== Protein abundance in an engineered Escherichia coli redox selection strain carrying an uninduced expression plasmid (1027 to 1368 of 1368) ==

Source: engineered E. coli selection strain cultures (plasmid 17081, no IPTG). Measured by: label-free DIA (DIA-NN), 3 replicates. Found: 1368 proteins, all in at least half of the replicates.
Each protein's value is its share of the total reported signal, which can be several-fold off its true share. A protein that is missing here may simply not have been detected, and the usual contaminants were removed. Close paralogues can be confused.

emrA: 48 ppm; creA: 48 ppm; wcaC: 48 ppm; yhfA: 48 ppm; glmU: 47 ppm; nudE: 47 ppm; rimM: 47 ppm, found in 2 of 3; livF: 47 ppm; trmB: 47 ppm; uppP: 47 ppm; cydB: 47 ppm; frdB: 46 ppm; yceD: 46 ppm; ycgB: 46 ppm; paoC: 46 ppm; yciT: 46 ppm; nuoE: 46 ppm; eptC: 46 ppm; yjdC: 45 ppm; yggL: 45 ppm; pdeK: 45 ppm; dmlA: 45 ppm.
iscR: 45 ppm; glcG: 45 ppm; lhr: 45 ppm; yohF: 44 ppm; aroL: 44 ppm; clsB: 44 ppm; def: 44 ppm; ptrA: 44 ppm; hflD: 44 ppm; glcA: 43 ppm; ycaO: 43 ppm; hslV: 43 ppm; yccJ: 43 ppm; kbl: 43 ppm, found in 2 of 3; ydeJ: 43 ppm; wbbJ: 43 ppm; ybfF: 43 ppm, found in 2 of 3; tatA: 42 ppm; bioB: 42 ppm; glnK: 42 ppm, found in 2 of 3; mog: 42 ppm, found in 2 of 3; nuoI: 42 ppm.
slyA: 42 ppm; yhbW: 41 ppm; pdxI: 41 ppm; preT: 41 ppm; rimJ: 41 ppm; nusB: 41 ppm; mioC: 40 ppm; yigL: 40 ppm; rsmC: 40 ppm; ychN: 40 ppm, found in 2 of 3; plsC: 40 ppm; apt: 40 ppm; queA: 40 ppm; rsmI: 39 ppm; rarA: 39 ppm; yihD: 39 ppm; ftsN: 39 ppm; ispH: 39 ppm; yjbR: 39 ppm; aidB: 38 ppm; metJ: 38 ppm; seqA: 38 ppm.
nlpE: 38 ppm; maoP: 38 ppm; sufC: 38 ppm; mrdA: 38 ppm; corC: 38 ppm; ylaC: 38 ppm; glnB: 37 ppm; hxpA: 37 ppm, found in 2 of 3; cmoA: 37 ppm; tsaB: 37 ppm; wcaL: 37 ppm; baeR: 37 ppm; lldD: 37 ppm; mlaF: 36 ppm, found in 2 of 3; pyrD: 36 ppm; yjgR: 36 ppm; yajL: 36 ppm; kefB: 36 ppm; thiI: 36 ppm; ytfP: 36 ppm; fadM: 36 ppm; mscM: 36 ppm, found in 2 of 3.
glnP: 36 ppm; lptA: 36 ppm; gnsB: 35 ppm; ftsX: 35 ppm; mutS: 35 ppm; rnpA: 35 ppm; yjbJ: 34 ppm; hchA: 34 ppm, found in 2 of 3; yahO: 34 ppm; rfbC: 34 ppm; ygiB: 34 ppm; yegH: 33 ppm; mraZ: 33 ppm; lolC: 33 ppm; sbcB: 33 ppm; proV: 33 ppm; serB: 33 ppm; yjbH: 33 ppm; gntR: 33 ppm; rseP: 33 ppm; fdhE: 32 ppm; yqjK: 32 ppm.
folC: 32 ppm; tdk: 32 ppm; hemN: 32 ppm; purN: 32 ppm; yfcZ: 32 ppm; rluD: 32 ppm; gcvR: 32 ppm; murB: 31 ppm; orn: 31 ppm; hisI: 31 ppm, found in 2 of 3; msrB: 31 ppm; lptG: 31 ppm; hxpB: 31 ppm; pncC: 31 ppm; gloB: 30 ppm; rihA: 30 ppm; speD: 30 ppm; pdxK: 30 ppm; yggN: 30 ppm; rlmI: 29 ppm; rcsF: 29 ppm; ribA: 29 ppm.
mliC: 29 ppm, found in 2 of 3; cnoX: 29 ppm; yebV: 29 ppm; evgA: 29 ppm; yjiM: 28 ppm, found in 2 of 3; ubiG: 28 ppm; rplW: 28 ppm; yrfF: 28 ppm; ybbO: 28 ppm; ftsP: 28 ppm; mnaT: 28 ppm; secG: 28 ppm; fadL: 28 ppm; trkA: 27 ppm; yhbS: 27 ppm; ygfB: 27 ppm; dapE: 27 ppm; cyaA: 27 ppm; erfK: 27 ppm; ggt: 26 ppm; hisH: 26 ppm, found in 2 of 3; fecA: 26 ppm, found in 2 of 3.
tsaE: 26 ppm; tsaD: 26 ppm; ompW: 26 ppm, found in 2 of 3; zapA: 26 ppm; yfgD: 26 ppm, found in 2 of 3; hisA: 25 ppm, found in 2 of 3; nrdR: 25 ppm; purE: 25 ppm, found in 2 of 3; sbp: 25 ppm; msyB: 25 ppm; nemA: 24 ppm; lptF: 24 ppm; mdlA: 24 ppm; hypB: 24 ppm; tam: 24 ppm, found in 2 of 3; ydiZ: 24 ppm; dsdA: 23 ppm; uspD: 23 ppm, found in 2 of 3; sodC: 23 ppm; letB: 23 ppm, found in 2 of 3; gppA: 23 ppm; cspD: 23 ppm.
metR: 23 ppm; yihX: 23 ppm, found in 2 of 3; envC: 23 ppm; cca: 23 ppm; rna: 23 ppm; ycjG: 22 ppm; recJ: 22 ppm, found in 2 of 3; yjdN: 22 ppm; rluC: 22 ppm; lpxA: 22 ppm, found in 2 of 3; mntR: 22 ppm; mukF: 22 ppm; tesA: 22 ppm, found in 2 of 3; ravA: 22 ppm; nudK: 22 ppm; lpxB: 22 ppm; asmA: 22 ppm; iaaA: 21 ppm, found in 2 of 3; pgpC: 21 ppm; yhhX: 21 ppm; rbsC: 21 ppm; djlA: 21 ppm.
glpR: 20 ppm; queF: 20 ppm; lipA: 20 ppm; hemG: 20 ppm; nagK: 20 ppm; fadJ: 20 ppm; fkpB: 20 ppm, found in 2 of 3; mnmG: 20 ppm; ugpB: 20 ppm; tcyL: 20 ppm; manY: 19 ppm; cpdB: 19 ppm; kdsD: 19 ppm; hyaB: 19 ppm; prfA: 19 ppm; radA: 19 ppm; ydhR: 19 ppm; dsbC: 19 ppm; yjhU: 19 ppm; dadX: 18 ppm; ribB: 18 ppm; mppA: 18 ppm.
yncE: 18 ppm; fpr: 18 ppm, found in 2 of 3; dgcJ: 18 ppm; yiiS: 18 ppm; rep: 18 ppm; mdtE: 17 ppm; ldcA: 17 ppm; nsrR: 17 ppm; yheO: 17 ppm; yfeY: 17 ppm; ppiC: 17 ppm; ytfB: 17 ppm, found in 2 of 3; ycjX: 17 ppm; ldcC: 17 ppm; ybjD: 16 ppm; yegP: 16 ppm; gmm: 16 ppm; ibpA: 16 ppm, found in 2 of 3; yidR: 16 ppm, found in 2 of 3; argR: 16 ppm, found in 2 of 3; livG: 16 ppm; frc: 16 ppm.
trmA: 16 ppm; ydiH: 16 ppm; yoaE: 16 ppm; yfdH: 16 ppm; ybiO: 16 ppm; hdeB: 16 ppm; pldA: 15 ppm; degS: 15 ppm; ppnP: 15 ppm; yrdA: 15 ppm; yigB: 15 ppm, found in 2 of 3; gmhB: 15 ppm, found in 2 of 3; putP: 15 ppm; phoQ: 15 ppm; ybhB: 14 ppm, found in 2 of 3; yebF: 14 ppm; kdsC: 14 ppm; yceM: 14 ppm, found in 2 of 3; cyaY: 14 ppm, found in 2 of 3; yjaG: 14 ppm, found in 2 of 3; gph: 13 ppm; yebE: 13 ppm.
waaF: 13 ppm; ykgM: 13 ppm; yffS: 13 ppm; yqjG: 12 ppm, found in 2 of 3; chaA: 12 ppm; hinT: 12 ppm; yheS: 12 ppm; yaaA: 12 ppm, found in 2 of 3; eco: 12 ppm; ybcJ: 12 ppm, found in 2 of 3; yjjV: 12 ppm, found in 2 of 3; yqcA: 12 ppm; rraB: 12 ppm; yhaJ: 12 ppm; coaA: 12 ppm, found in 2 of 3; hsdM: 12 ppm; dxr: 11 ppm, found in 2 of 3; rlmM: 11 ppm; yedI: 11 ppm; hemC: 11 ppm; oxyR: 11 ppm; cpoB: 11 ppm, found in 2 of 3.
moeB: 10 ppm, found in 2 of 3; cysC: 10 ppm, found in 2 of 3; flu: 10 ppm; pdxA: 9.9 ppm, found in 2 of 3; amtB: 9.9 ppm, found in 2 of 3; ybbA: 9.7 ppm, found in 2 of 3; artQ: 9.6 ppm; lhgD: 9.4 ppm; allR: 9.4 ppm; nagZ: 9.4 ppm; puuC: 9.3 ppm, found in 2 of 3; gltL: 9 ppm; yraR: 9 ppm; yafD: 8.5 ppm; ybhP: 8.5 ppm; fdx: 8.4 ppm, found in 2 of 3; ybeL: 8.4 ppm, found in 2 of 3; fucO: 8.3 ppm, found in 2 of 3; mltB: 8.2 ppm, found in 2 of 3; rssB: 8 ppm; uxuA: 8 ppm; ampE: 7.8 ppm.
fruB: 7.8 ppm; rsmG: 7.3 ppm; ygiW: 7.1 ppm; recD: 6.9 ppm, found in 2 of 3; gsk: 6.8 ppm; sbmC: 6.8 ppm, found in 2 of 3; ydfZ: 6.8 ppm; folA: 6.7 ppm, found in 2 of 3; barA: 6.4 ppm; rclA: 6.2 ppm, found in 2 of 3; malY: 5.7 ppm, found in 2 of 3; secF: 5.4 ppm; pdxY: 5.2 ppm, found in 2 of 3; arnC: 5.2 ppm; rpoE: 5.2 ppm, found in 2 of 3; ftsK: 4.7 ppm; nfsA: 4.7 ppm, found in 2 of 3; sufS: 4.6 ppm, found in 2 of 3; holB: 4.6 ppm, found in 2 of 3; yjeI: 4.5 ppm, found in 2 of 3; slmA: 4.5 ppm, found in 2 of 3; cusR: 4.3 ppm.
loiP: 3.8 ppm, found in 2 of 3; gpmB: 3.7 ppm; aroD: 3.7 ppm, found in 2 of 3; ypfJ: 3.5 ppm, found in 2 of 3; yfaY: 3.3 ppm, found in 2 of 3; minC: 3.3 ppm; modE: 3.1 ppm; zur: 2.9 ppm; fepA: 2.7 ppm, found in 2 of 3; rstA: 2.2 ppm, found in 2 of 3; ycbJ: 2.1 ppm; rpoS: 1.6 ppm, found in 2 of 3.